# Saccharomyces cerevisiae RCF2, Respiratory supercomplex factor 2, mitochondrial

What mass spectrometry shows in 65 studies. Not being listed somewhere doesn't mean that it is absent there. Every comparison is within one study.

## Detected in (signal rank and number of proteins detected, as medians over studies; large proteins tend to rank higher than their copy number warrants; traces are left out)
• cultured cells — rank 1300 of 3500 (50 studies, middle half 1100 to 1600)
• meiotic cells — rank 1500 of 2600 (1 study)

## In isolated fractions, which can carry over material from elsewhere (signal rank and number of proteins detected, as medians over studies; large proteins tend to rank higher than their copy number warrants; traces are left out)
• cultured cells, 3,000 g pellet — rank 390 of 3900 (1 study)
• cultured cells, 1,000 g pellet — rank 440 of 3900 (1 study)
• cultured cells, mitochondria — rank 400 of 2800 (5 studies, 94 to 700)
• cultured cells, vacuolar membrane — rank 460 of 2600 (1 study)
• cultured cells, nucleus — rank 580 of 3400 (2 studies, 570 to 590)
• cultured cells, carbonate-washed membranes — rank 620 of 2900 (1 study)
• cultured cells, insoluble fraction — rank 730 of 3000 (2 studies, 710 to 750)
• cultured cells, chromatin — rank 940 of 4000 (1 study)
• cultured cells, 6,000 g pellet — rank 1000 of 4000 (1 study)

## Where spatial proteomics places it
• mitochondrion — yeast cells

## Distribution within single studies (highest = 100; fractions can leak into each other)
• fractions of cultured cells: ER membranes, Rtn1 immunoisolation 100, carbonate-washed membranes 93, crude membranes 39, whole 29
• fractions of cultured cells: 3,000 g pellet 100, 1,000 g pellet 85, 6,000 g pellet 30, 12,000 g pellet 1

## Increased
• 42 °C for 30 min then recovery at 25 °C vs 25 °C, in soluble fraction of Saccharomyces cerevisiae cultures: 34× (n=3)
• oleate vs glucose as carbon source, in whole cells of Saccharomyces cerevisiae strain BY4741: 2.2× (n=4)

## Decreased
• tunicamycin (4 h) vs untreated, in rpn4 deletion cells, in wild-type Saccharomyces cerevisiae cells grown in SCD medium: 1.5× (n=4)
• nitrogen limitation (C/N 50) vs carbon limitation, in Saccharomyces cerevisiae chemostat cultures at dilution rate 0.2 per hour: 1.4× (n=2)
• ups1Δ vs wild type, in Saccharomyces cerevisiae cells grown in synthetic complete glucose medium: 2.9× (n=4)
• Zeocin vs untreated, in wild-type cells, in chromatin fraction of alpha-factor G1-arrested Saccharomyces cerevisiae cells: 1.3× (n=3)
• 5 h vs 0 h in sporulation medium, in diploid SK1 budding yeast cells: 2.2× (n=3)
• 10 h vs 0 h in sporulation medium, in diploid SK1 budding yeast cells: 1.9× (n=3)
• 2 h glycerol at 37°C vs glucose, wild type, in Saccharomyces cerevisiae BY4741 cells: 1.7× (n=4)
• atg13 deletion vs wild type, both under nitrogen starvation, in Saccharomyces cerevisiae W303-derived yeast cells: 1.7× (n=3)
• desiccated and rehydrated soluble fraction vs total lysate, in clarified lysate of Saccharomyces cerevisiae BY4742 cells from log-phase culture: 5.1× (n=3)
• Sam37 S194E,S199E,T201E phosphomimetic mutant vs wild type, both at 37 °C, in mitochondria isolated from Saccharomyces cerevisiae YPH499 cells: 1.6× (n=4)

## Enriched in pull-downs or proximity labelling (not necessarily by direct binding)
• His-Hsc82 pull-down vs untagged strain pull-down, in cobalt-affinity pull-downs from UV-irradiated Saccharomyces cerevisiae W303 cells: 2.2× (n=3)
• Psd1-His vs untagged wild type, in Psd1-His containing complexes from mitochondria of Saccharomyces cerevisiae: 4.1× (n=4)
• intermembrane space APEX vs no APEX, wild type, in streptavidin pull-downs of biotinylated proteins from isolated mitochondria of Saccharomyces cerevisiae: 23× (n=4)

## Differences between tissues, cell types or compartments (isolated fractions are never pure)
• Elo3-isolated ER membranes vs whole cell lysate, in Saccharomyces cerevisiae cells expressing Elo3 bait grown in SCD complete medium: 6.2× higher (n=3)
• Rtn1-isolated ER membranes vs whole cell lysate, in Saccharomyces cerevisiae cells expressing Rtn1 bait grown in SCD complete medium: 6.3× higher (n=3)

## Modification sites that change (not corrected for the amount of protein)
• S212 phosphorylation (P53721): nitrogen starvation vs exponential growth, wild type, in Saccharomyces cerevisiae wild-type cells grown in synthetic dextrose complete medium: 4.3× lower (n=6)